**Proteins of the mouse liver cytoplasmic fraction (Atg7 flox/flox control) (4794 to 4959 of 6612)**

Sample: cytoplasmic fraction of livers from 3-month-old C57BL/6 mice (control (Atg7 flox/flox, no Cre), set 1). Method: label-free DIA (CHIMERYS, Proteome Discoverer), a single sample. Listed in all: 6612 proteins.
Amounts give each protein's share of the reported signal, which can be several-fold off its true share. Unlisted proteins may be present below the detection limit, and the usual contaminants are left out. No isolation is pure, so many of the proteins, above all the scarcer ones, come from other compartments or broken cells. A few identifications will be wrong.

| gene | protein | abundance (ppm) |
| --- | --- | --- |
| Mcm3 | DNA replication licensing factor MCM3 | 1.4 |
| Mpeg1 | Macrophage-expressed gene 1 protein | 1.4 |
| Cdk13 | Cyclin-dependent kinase 13 | 1.4 |
| Anapc4 | Anaphase-promoting complex subunit 4 | 1.4 |
| Pde4dip | Myomegalin | 1.4 |
| Trappc9 | Trafficking protein particle complex subunit 9 | 1.4 |
| Slc25a24 | Mitochondrial adenyl nucleotide antiporter SLC25A24 | 1.4 |
| Wdr37 | WD repeat-containing protein 37 | 1.4 |
| Kif3b | Kinesin-like protein KIF3B | 1.4 |
| Msh2 | DNA mismatch repair protein Msh2 | 1.4 |
| Tra2a | Transformer-2 protein homolog alpha | 1.4 |
| Gabpa | GA-binding protein alpha chain | 1.4 |
| Rab29 | Ras-related protein Rab-7L1 | 1.4 |
| Zftraf1 | Zinc finger TRAF-type-containing protein 1 | 1.4 |
| Nes | Nestin | 1.4 |
| Stxbp5 | Syntaxin-binding protein 5 | 1.4 |
| Sh2d4a | SH2 domain-containing protein 4A | 1.4 |
| Neo1 | Neogenin | 1.4 |
| Mief1 | Mitochondrial dynamics protein MID51 | 1.4 |
| Ints3 | Integrator complex subunit 3 | 1.4 |
| Slc39a7 | Zinc transporter SLC39A7 | 1.4 |
| Sltm | SAFB-like transcription modulator | 1.4 |
| Cfap36 | Cilia- and flagella-associated protein 36 | 1.4 |
| Pycr2 | Pyrroline-5-carboxylate reductase 2 | 1.3 |
| Erc2 | ERC protein 2 | 1.3 |
| Dusp28 | Dual specificity phosphatase 28 | 1.3 |
| Plrg1 | Pleiotropic regulator 1 | 1.3 |
| H2-Eb1 | H-2 class II histocompatibility antigen, E-B beta chain | 1.3 |
| Bloc1s3 | Biogenesis of lysosome-related organelles complex 1 subunit 3 | 1.3 |
| Gtf2e1 | General transcription factor IIE subunit 1 | 1.3 |
| Cand2 | Cullin-associated NEDD8-dissociated protein 2 | 1.3 |
| Kat8 | Histone acetyltransferase KAT8 | 1.3 |
| Uimc1 | BRCA1-A complex subunit RAP80 | 1.3 |
| Tsc22d2 | TSC22 domain family protein 2 | 1.3 |
| Naa20 | N-alpha-acetyltransferase 20 | 1.3 |
| Bysl | Bystin | 1.3 |
| Cherp | Calcium homeostasis endoplasmic reticulum protein | 1.3 |
| Ubr5 | E3 ubiquitin-protein ligase UBR5 | 1.3 |
| Maco1 | Macoilin | 1.3 |
| Osbpl2 | Oxysterol-binding protein-related protein 2 | 1.3 |
| Celf2 | CUGBP Elav-like family member 2 | 1.3 |
| Setd7 | Histone-lysine N-methyltransferase SETD7 | 1.3 |
| Amy2a5 | Pancreatic alpha-amylase 2a5 | 1.3 |
| Unc93b1 | Protein unc-93 homolog B1 | 1.3 |
| Urgcp | Up-regulator of cell proliferation | 1.3 |
| Nrbf2 | Nuclear receptor-binding factor 2 | 1.3 |
| Gar1 | H/ACA ribonucleoprotein complex subunit 1 | 1.3 |
| Peak1 | Inactive tyrosine-protein kinase PEAK1 | 1.3 |
| Rcbtb2 | RCC1 and BTB domain-containing protein 2 | 1.3 |
| Zswim8 | Zinc finger SWIM domain-containing protein 8 | 1.3 |
| Slc25a30 | Kidney mitochondrial carrier protein 1 | 1.3 |
| Trmt61a | tRNA (adenine(58)-N(1))-methyltransferase catalytic subunit TRMT61A | 1.3 |
| Insig2 | Insulin-induced gene 2 protein | 1.3 |
| Mark2 | Serine/threonine-protein kinase MARK2 | 1.3 |
| Mblac2 | Acyl-coenzyme A thioesterase MBLAC2 | 1.3 |
| Cldn12 | Claudin-12 | 1.3 |
| Eml1 | Echinoderm microtubule-associated protein-like 1 | 1.3 |
| Narf | Nuclear prelamin A recognition factor | 1.3 |
| Nme6 | Nucleoside diphosphate kinase 6 | 1.3 |
| Mtmr9 | Myotubularin-related protein 9 | 1.3 |
| Srsf9 | Serine/arginine-rich splicing factor 9 | 1.3 |
| Ahcyl2 | Putative adenosylhomocysteinase 3 | 1.3 |
| Prp4k | Serine/threonine-protein kinase PRP4 homolog | 1.3 |
| Morf4l2 | Mortality factor 4-like protein 2 | 1.3 |
| Cnot11 | CCR4-NOT transcription complex subunit 11 | 1.3 |
| Ccpg1 | Cell cycle progression protein 1 | 1.3 |
| Exog | Nuclease EXOG, mitochondrial | 1.3 |
| Rnf139 | E3 ubiquitin-protein ligase RNF139 | 1.3 |
| Bet1l | BET1-like protein | 1.3 |
| Angel2 | Protein angel homolog 2 | 1.3 |
| Epb41l4b | Band 4.1-like protein 4B | 1.3 |
| Klhl9 | Kelch-like protein 9 | 1.3 |
| Pank3 | Pantothenate kinase 3 | 1.3 |
| Mrps12 | Small ribosomal subunit protein uS12m | 1.3 |
| Cdc23 | Cell division cycle protein 23 homolog | 1.3 |
| Wdr4 | tRNA (guanine-N(7)-)-methyltransferase non-catalytic subunit WDR4 | 1.3 |
| Ppil4 | Peptidyl-prolyl cis-trans isomerase-like 4 | 1.3 |
| Tifa | TRAF-interacting protein with FHA domain-containing protein A | 1.3 |
| Znf330 | Zinc finger protein 330 | 1.3 |
| Edc3 | Enhancer of mRNA-decapping protein 3 | 1.3 |
| Adam9 | Disintegrin and metalloproteinase domain-containing protein 9 | 1.3 |
| Rnf126 | E3 ubiquitin-protein ligase RNF126 | 1.3 |
| Elp6 | Elongator complex protein 6 | 1.3 |
| Cbfb | Core-binding factor subunit beta | 1.3 |
| Notch2 | Neurogenic locus notch homolog protein 2 | 1.3 |
| Adam23 | Disintegrin and metalloproteinase domain-containing protein 23 | 1.3 |
| Iglc2 | Ig lambda-2 chain C region | 1.3 |
| Depdc7 | DEP domain-containing protein 7 | 1.3 |
| Tspan14 | Tetraspanin-14 | 1.3 |
| Glyr1 | Cytokine-like nuclear factor N-PAC | 1.3 |
| Parvb | Beta-parvin | 1.3 |
| Anapc7 | Anaphase-promoting complex subunit 7 | 1.3 |
| Polr2e | DNA-directed RNA polymerases I, II, and III subunit RPABC1 | 1.3 |
| Ctnnbl1 | Beta-catenin-like protein 1 | 1.3 |
| Tssc4 | U5 small nuclear ribonucleoprotein TSSC4 | 1.3 |
| Camk1 | Calcium/calmodulin-dependent protein kinase type 1 | 1.3 |
| Itga3 | Integrin alpha-3 | 1.3 |
| Nosip | Nitric oxide synthase-interacting protein | 1.3 |
| Adcy9 | Adenylate cyclase type 9 | 1.3 |
| Agap3 | Arf-GAP with GTPase, ANK repeat and PH domain-containing protein 3 | 1.3 |
| Fbxw11 | F-box/WD repeat-containing protein 11 | 1.3 |
| Psmg4 | Proteasome assembly chaperone 4 | 1.2 |
| Galnt4 | Polypeptide N-acetylgalactosaminyltransferase 4 | 1.2 |
| Ang | Angiogenin | 1.2 |
| Chmp1b1 | Charged multivesicular body protein 1B1 | 1.2 |
| Uqcc3 | Ubiquinol-cytochrome-c reductase complex assembly factor 3 | 1.2 |
| Arl15 | ADP-ribosylation factor-like protein 15 | 1.2 |
| Pfkfb2 | 6-phosphofructo-2-kinase/fructose-2,6-bisphosphatase 2 | 1.2 |
| Ylpm1 | YLP motif-containing protein 1 | 1.2 |
| Eif4e3 | Eukaryotic translation initiation factor 4E type 3 | 1.2 |
| Chd4 | Chromodomain-helicase-DNA-binding protein 4 | 1.2 |
| Ntaq1 | Protein N-terminal glutamine amidohydrolase | 1.2 |
| Sowahc | Ankyrin repeat domain-containing protein SOWAHC | 1.2 |
| Slc35e1 | Solute carrier family 35 member E1 | 1.2 |
| P04945 | Ig kappa chain V-VI region NQ2-6.1 | 1.2 |
| Agrn | Agrin | 1.2 |
| Agpat1 | 1-acyl-sn-glycerol-3-phosphate acyltransferase alpha | 1.2 |
| Smc2 | Structural maintenance of chromosomes protein 2 | 1.2 |
| Isy1 | Pre-mRNA-splicing factor ISY1 homolog | 1.2 |
| Ext2 | Exostosin-2 | 1.2 |
| Oas3 | 2'-5'-oligoadenylate synthase 3 | 1.2 |
| Rbbp5 | Retinoblastoma-binding protein 5 | 1.2 |
| Zhx3 | Zinc fingers and homeoboxes protein 3 | 1.2 |
| Mindy3 | Ubiquitin carboxyl-terminal hydrolase MINDY-3 | 1.2 |
| Arsa | Arylsulfatase A | 1.2 |
| Pofut2 | GDP-fucose protein O-fucosyltransferase 2 | 1.2 |
| Adar | Double-stranded RNA-specific adenosine deaminase | 1.2 |
| Bag4 | BAG family molecular chaperone regulator 4 | 1.2 |
| F13a1 | Coagulation factor XIII A chain | 1.2 |
| Rdh5 | Retinol dehydrogenase 5 | 1.2 |
| Q9CRC3 | UPF0235 protein C15orf40 homolog | 1.2 |
| Cpsf3 | Cleavage and polyadenylation specificity factor subunit 3 | 1.2 |
| Bzw2 | eIF5-mimic protein 1 | 1.2 |
| Cox11 | Cytochrome c oxidase assembly protein COX11, mitochondrial | 1.2 |
| Mrm2 | rRNA methyltransferase 2, mitochondrial | 1.2 |
| Ric1 | Guanine nucleotide exchange factor subunit RIC1 | 1.2 |
| Asb13 | Ankyrin repeat and SOCS box protein 13 | 1.2 |
| Gtpbp8 | GTP-binding protein 8 | 1.2 |
| Slc12a9 | Solute carrier family 12 member 9 | 1.2 |
| Rgs10 | Regulator of G-protein signaling 10 | 1.2 |
| Q91Z58 | Uncharacterized protein C6orf132 homolog | 1.2 |
| Mthfr | Methylenetetrahydrofolate reductase (NADPH) | 1.2 |
| Fam241b | Protein FAM241B | 1.2 |
| Pigo | GPI ethanolamine phosphate transferase 3, catalytic subunit | 1.2 |
| Mst1 | Hepatocyte growth factor-like protein | 1.2 |
| Rbm10 | RNA-binding protein 10 | 1.2 |
| Slc30a9 | Proton-coupled zinc antiporter SLC30A9, mitochondrial | 1.2 |
| Rhbdd1 | Rhomboid-related protein 4 | 1.2 |
| Pik3cb | Phosphatidylinositol 4,5-bisphosphate 3-kinase catalytic subunit beta isoform | 1.2 |
| Mars2 | Methionine--tRNA ligase, mitochondrial | 1.2 |
| Nedd4l | E3 ubiquitin-protein ligase NEDD4-like | 1.2 |
| Sccpdh | Saccharopine dehydrogenase-like oxidoreductase | 1.2 |
| Glce | D-glucuronyl C5-epimerase | 1.2 |
| Riok3 | Serine/threonine-protein kinase RIO3 | 1.2 |
| Dctn5 | Dynactin subunit 5 | 1.2 |
| Mtmr2 | Phosphatidylinositol-3,5-bisphosphate 3-phosphatase MTMR2 | 1.2 |
| Fmnl2 | Formin-like protein 2 | 1.2 |
| Ulk3 | Serine/threonine-protein kinase ULK3 | 1.2 |
| Cstf2 | Cleavage stimulation factor subunit 2 | 1.2 |
| Wdr18 | WD repeat-containing protein 18 | 1.2 |
| Basp1 | Brain acid soluble protein 1 | 1.2 |
| Pip5k1c | Phosphatidylinositol 4-phosphate 5-kinase type-1 gamma | 1.2 |
| Tmub2 | Transmembrane and ubiquitin-like domain-containing protein 2 | 1.2 |
| Ccdc91 | Coiled-coil domain-containing protein 91 | 1.2 |
| Ube2q1 | Ubiquitin-conjugating enzyme E2 Q1 | 1.2 |
| Aaas | Aladin | 1.2 |